# H2BK1 (Histone H2B type 2-K1), Homo sapiens

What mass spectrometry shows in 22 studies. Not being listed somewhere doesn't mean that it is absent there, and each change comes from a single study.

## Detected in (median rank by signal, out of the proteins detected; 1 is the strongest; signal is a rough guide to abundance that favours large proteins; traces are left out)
- MAST109 cells	no. 5 of 8700 (1 study)
- KCNR cells	no. 12 of 8700 (1 study)
- Mast97 cells	no. 17 of 8700 (1 study)
- blood	no. 14 of 3400 (1 study)
- tooth dentine	no. 30 of 120 (1 study)
- seminal plasma	no. 380 of 780 (1 study)
- semen	no. 590 of 1800 (1 study)
- lymphoma cell lines	no. 2300 of 9100 (1 study)
- SW1463 cells	no. 2200 of 8600 (1 study)
- SeAx cells	no. 1600 of 3500 (1 study)
- sperm	no. 2500 of 5300 (2 studies, 250 to 4800)
- PANC-1 cells	no. 3300 of 8600 (1 study)
- iPSC-derived cardioids	no. 2500 of 4600 (1 study)
- heart	no. 2600 of 4200 (1 study)
- iPSC-derived cardiomyocytes	no. 5700 of 11000 (1 study)
- HCT116 cells	no. 5100 of 8300 (1 study)

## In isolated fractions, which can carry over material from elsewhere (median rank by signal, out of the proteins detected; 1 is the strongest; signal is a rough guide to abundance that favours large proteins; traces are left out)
- Jurkat cells, extracellular vesicles	no. 58 of 1600 (1 study)
- T47D cells, mitochondria	no. 87 of 2100 (1 study)
- HEK293F cells, nucleus	no. 370 of 5100 (1 study)
- MCF-12F cells, mitochondria	no. 250 of 2100 (1 study)
- MDA-MB-231 cells, mitochondria	no. 280 of 2100 (1 study)

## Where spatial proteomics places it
- nucleus	iNeurons

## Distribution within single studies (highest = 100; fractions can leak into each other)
- T47D cells mitochondria 100, MCF-12F cells mitochondria 34, MDA-MB-231 cells mitochondria 28
- fractions of MDA-MB-231 cells: small extracellular vesicles 100, large extracellular vesicles 58, motile vesicles 11

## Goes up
- cisplatin-induced drug-resistant cells vs parental, in single human PC3 prostate cancer cells: 2.5× (n=72)

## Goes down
- 0.2 mM CoCl2 (24 h) vs untreated, in human HEK293T cells: 1.7× (n=3)
- replicative senescence vs proliferative, in human IMR90 lung fibroblasts: 1.5× (n=4)
- replicative senescence vs proliferative, both treated with 8 uM Bortezomib for 4 h, in human IMR90 lung fibroblasts: 1.7× (n=4)
- RMC-7977 (168 h) vs DMSO, in human PANC-1 pancreatic cancer cells: 1.7× (n=3)

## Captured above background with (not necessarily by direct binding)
- nanoparticle set A enrichment vs no nanoparticles, in human cerebrospinal fluid peptides in the flow-through of mixed-mode anion exchange glycopeptide enrichment: quantified only in Nanoparticle A (n=2)
- nanoparticle set B enrichment vs no nanoparticles, in human cerebrospinal fluid peptides in the flow-through of mixed-mode anion exchange glycopeptide enrichment: quantified only in Nanoparticle B (n=2)

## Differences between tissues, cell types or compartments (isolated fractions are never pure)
- nuclear fraction vs cytoplasmic fraction, in Homo sapiens HEK293F cells: quantified only in nucleus input (n=4)
- MoVes vs small EVs, in extracellular vesicles from human MDA-MB-231 breast cancer cells: 8.5× lower (n=3)